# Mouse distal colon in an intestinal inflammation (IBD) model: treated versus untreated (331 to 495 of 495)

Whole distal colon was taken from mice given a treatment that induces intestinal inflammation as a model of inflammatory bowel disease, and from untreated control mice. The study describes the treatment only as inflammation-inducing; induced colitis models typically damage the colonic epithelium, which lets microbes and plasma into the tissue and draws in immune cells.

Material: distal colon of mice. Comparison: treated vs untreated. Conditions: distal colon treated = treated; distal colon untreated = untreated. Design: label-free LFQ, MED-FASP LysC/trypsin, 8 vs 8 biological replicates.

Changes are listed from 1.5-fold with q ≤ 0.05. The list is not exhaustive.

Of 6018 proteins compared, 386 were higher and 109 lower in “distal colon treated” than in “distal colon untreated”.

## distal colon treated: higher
Reticulon-1 (Rtn1): 1.9×; Huntingtin-interacting protein 1 (Hip1): 1.9×; Tyrosine-protein phosphatase non-receptor type 6 (Ptpn6): 1.9×; Progranulin (Grn): 1.9×; CD177 antigen (Cd177): 1.9×; N-acylglucosamine 2-epimerase (Renbp): 1.9×; SH3 domain-containing kinase-binding protein 1 (Sh3kbp1): 1.9×; Guanine nucleotide-binding protein G(I)/G(S)/G(O) subunit gamma-2 (Gng2): 1.9×; EMILIN-1 (Emilin1): 1.9×; Tubulointerstitial nephritis antigen-like (Tinag): 1.9×; Alpha-1-antitrypsin 1-4 (Serpina1d): 1.9×; Lysosome membrane protein 2 (Scarb2): 1.9×; MARCKS-related protein (Marcksl1): 1.9×.
E3 ubiquitin-protein ligase DTX3L (Dtx3l): 1.9×; Fibrillin-1 (Fbn1): 1.9×; Glutathione hydrolase 5 proenzyme (Ggt5): 1.9×; Twinfilin-2 (Twf2): 1.9×; Catenin alpha-2 (Ctnna2): 1.8×; High affinity cGMP-specific 3',5'-cyclic phosphodiesterase 9A (Pde9a): 1.8×; Three-prime repair exonuclease 1 (Trex1): 1.8×; RNA binding protein fox-1 homolog 2 (Rbfox2/Rbfox1): 1.8×; Methionine synthase (Mtr): 1.8×; Transforming growth factor beta receptor type 3 (Tgfbr3): 1.8×; Cathepsin S (Ctss): 1.8×; Murinoglobulin-1 (Mug1): 1.8×; FYN-binding protein 1 (Fyb1): 1.8×.
Guanine nucleotide-binding protein subunit beta-4 (Gnb4): 1.8×; Glutathione peroxidase 3 (Gpx3): 1.8×; Multifunctional procollagen lysine hydroxylase and glycosyltransferase LH3 (Plod3): 1.8×; Laminin subunit beta-2 (Lamb2): 1.8×; Charged multivesicular body protein 1B1 (Chmp1b1): 1.8×; Cathepsin Z (Ctsz): 1.8×; Rab11 family-interacting protein 5 (Rab11fip5): 1.8×; Leukocyte elastase inhibitor (Serpinb9): 1.8×; Septin-4 (Septin4): 1.8×; Signal-induced proliferation-associated protein 1 (Sipa1): 1.8×; Polypeptide N-acetylgalactosaminyltransferase 2 (Galnt2): 1.8×; Transmembrane protein 176B (Tmem176b): 1.8×; Moesin (Msn): 1.8×.
Procollagen-lysine,2-oxoglutarate 5-dioxygenase 1 (Plod1): 1.8×; Nidogen-1 (Nid1): 1.8×; KH domain-containing RNA-binding protein QKI (Qki): 1.8×; Lymphatic vessel endothelial hyaluronic acid receptor 1 (Lyve1): 1.8×; Histone H3.1 (H3c1): 1.8×; Proteasome subunit beta type-10 (Psmb10): 1.8×; OX-2 membrane glycoprotein (Cd200): 1.8×; Nidogen-2 (Nid2): 1.8×; Actin, gamma-enteric smooth muscle (Actg2): 1.7×; Latent-transforming growth factor beta-binding protein 4 (Ltbp4): 1.7×; Ectonucleoside triphosphate diphosphohydrolase 1 (Entpd1): 1.7×; Phospholipid phosphatase 3 (Plpp3): 1.7×; Pyrin and HIN domain-containing protein 1 (Pyhin1/Ifi214): 1.7×.
Serotransferrin (Tf): 1.7×; Laminin subunit gamma-1 (Lamc1): 1.7×; Collagen alpha-1(VI) chain (Col6a1): 1.7×; C5a anaphylatoxin chemotactic receptor 1 (C5ar1): 1.7×; Plasmalemma vesicle-associated protein (Plvap): 1.7×; RNA-binding protein 5 (Rbm5): 1.7×; Prolyl 4-hydroxylase subunit alpha-1 (P4ha1): 1.7×; Peptidoglycan recognition protein 1 (Pglyrp1): 1.7×; Copine-2 (Cpne2): 1.7×; 2'-5'-oligoadenylate synthase 1A (Oas1a): 1.7×; Guanylate-binding protein 9 (Gbp9): 1.7×; DnaJ homolog subfamily B member 5 (Dnajb5): 1.7×; Immunoglobulin superfamily containing leucine-rich repeat protein (Islr): 1.7×.
Decorin (Dcn): 1.7×; Brain acid soluble protein 1 (Basp1): 1.7×; Macrophage-capping protein (Capg): 1.7×; Gasdermin-D (Gsdmd): 1.7×; Fibroleukin (Fgl2): 1.7×; Zyxin (Zyx): 1.7×; Receptor-interacting serine/threonine-protein kinase 3 (Ripk3): 1.7×; Phosphatidylinositol 3,4,5-trisphosphate 5-phosphatase 1 (Inpp5d): 1.7×; Versican core protein (Vcan): 1.7×; Tyrosine-protein kinase Fer (Fer): 1.7×; Aldehyde dehydrogenase family 3 member B1 (Aldh3b1): 1.7×; Ras-related protein Rab-22A (Rab22a): 1.7×; Immunity-related GTPase family M protein 1 (Irgm1): 1.7×.
Very long chain fatty acid elongase 5 (Elovl5): 1.7×; SPARC (Sparc): 1.7×; H-2 class II histocompatibility antigen, A beta chain (H2-Ab1): 1.7×; Cofilin-2 (Cfl2): 1.7×; Kalirin (Kalrn): 1.7×; Guanine nucleotide-binding protein G(i) subunit alpha-2 (Gnai2): 1.7×; Four and a half LIM domains protein 3 (Fhl3): 1.6×; Myoferlin (Myof): 1.6×; Rho GTPase activating protein 4 (Arhgap4): 1.6×; Adiponectin (Adipoq): 1.6×; Peroxisomal membrane protein 4 (Pxmp4): 1.6×; WD repeat- and FYVE domain-containing protein 4 (Wdfy4): 1.6×; Integrin alpha-5 (Itga5): 1.6×.
Musculoskeletal embryonic nuclear protein 1 (Mustn1): 1.6×; Microtubule-associated protein 1B (Map1b): 1.6×; Glucosamine-6-phosphate deaminase 1 (Gnpda1): 1.6×; Sodium channel protein type 7 subunit alpha (Scn7a): 1.6×; Laminin subunit alpha-4 (Lama4): 1.6×; Lysosome-associated membrane glycoprotein 2 (Lamp2): 1.6×; Nucleoredoxin (Nxn): 1.6×; Large ribosomal subunit protein eL34 (Rpl34): 1.6×; V-type proton ATPase subunit a (Tcirg1): 1.6×; Tubulin beta-4A chain (Tubb4a): 1.6×; Flotillin-1 (Flot1): 1.6×; N-myc-interactor (Nmi): 1.6×; N-acetylglucosamine-6-sulfatase (Gns): 1.6×.
Tubulin-specific chaperone C (Tbcc): 1.6×; Laminin subunit beta-1 (Lamb1): 1.6×; Surfeit locus protein 6 (Surf6): 1.6×; Fibulin-2 (Fbln2): 1.6×; von Willebrand factor (Vwf): 1.6×; Hormone-sensitive lipase (Lipe): 1.6×; EF-hand domain-containing protein D2 (Efhd2): 1.6×; Sterile alpha motif domain-containing protein 9-like (Samd9l): 1.6×; Epsilon-sarcoglycan (Sgce): 1.6×; CYFIP-related Rac1 interactor B (Cyrib): 1.6×; Core histone macro-H2A.2 (Macroh2a2): 1.6×; Long-chain-fatty-acid--CoA ligase 4 (Acsl4): 1.6×; IQ motif containing GTPase activating protein 3 (Iqgap3): 1.6×.
2'-5'-oligoadenylate synthase-like protein 1 (Oasl1): 1.6×; Unconventional myosin-IXb (Myo9b): 1.6×; A-kinase anchor protein 12 (Akap12): 1.6×; Dynein light chain 1, cytoplasmic (Dynll1): 1.6×; Interferon-induced helicase C domain-containing protein 1 (Ifih1): 1.6×; COMM domain-containing protein 7 (Commd7): 1.6×; VIP peptides (Vip): 1.6×; Collagen alpha-1(XV) chain (Col15a1): 1.6×; SHC-transforming protein 1 (Shc1): 1.6×; Glia maturation factor gamma (Gmfg): 1.6×; GTPase IMAP family member 4 (Gimap4): 1.6×; Ubiquitin-like modifier-activating enzyme 7 (Uba7): 1.6×; Rho GTPase-activating protein 30 (Arhgap30): 1.6×.
Hepatoma-derived growth factor-related protein 3 (Hdgfl3): 1.6×; Cathepsin D (Ctsd): 1.6×; E3 ubiquitin-protein ligase RNF213 (Rnf213): 1.6×; ADP-ribosyl cyclase/cyclic ADP-ribose hydrolase 1 (Cd38): 1.6×; SH3 domain-binding protein 1 (Sh3bp1): 1.5×; Signal transducer and activator of transcription 3 (Stat3): 1.5×; Histone H2B type 1-C/E/G (H2bc4/H2bc18/H2bc9/…): 1.5×; Ras-related protein Rab-32 (Rab32): 1.5×; Ras-interacting protein 1 (Rasip1): 1.5×; Syntaxin-7 (Stx7): 1.5×; Serpin H1 (Serpinh1): 1.5×; Bromodomain adjacent to zinc finger domain protein 1A (Baz1a): 1.5×; Condensin-2 complex subunit G2 (Ncapg2): 1.5×.
Integrin beta-3 (Itgb3): 1.5×; Flavin reductase (NADPH) (Blvrb): 1.5×; Retinol dehydrogenase 10 (Rdh10): 1.5×; Lipid scramblase CLPTM1L (Clptm1l): 1.5×; Palmitoyltransferase ZDHHC13 (Zdhhc13): 1.5×; Fatty acid-binding protein, adipocyte (Fabp4): 1.5×; von Willebrand factor A domain-containing protein 5A (Vwa5a): 1.5×; Voltage-gated chloride channel TMC4 (Tmc4): 1.5×; Ferritin light chain 1 (Ftl1): 1.5×; Guanine nucleotide-binding protein G(I)/G(S)/G(O) subunit gamma-12 (Gng12): 1.5×; Leukocyte surface antigen CD47 (Cd47): 1.5×; Guanine nucleotide-binding protein G(I)/G(S)/G(O) subunit gamma-11 (Gng11): 1.5×; Prefoldin subunit 1 (Pfdn1): 1.5×.
Lipid transferase CIDEB (Cideb): 1.5×; Formin-binding protein 1 (Fnbp1): 1.5×; Protein S100-A14 (S100a14): 1.5×; CapZ-interacting protein (Rcsd1): 1.5×; Mucin-13 (Muc13): 1.5×; CKLF-like MARVEL transmembrane domain-containing protein 7 (Cmtm7): 1.5×; Cyclic GMP-AMP phosphodiesterase SMPDL3A (Smpdl3a): 1.5×; Synapsin-1 (Syn1): 1.5×; Torsin-1A-interacting protein 1 (Tor1aip1): 1.5×.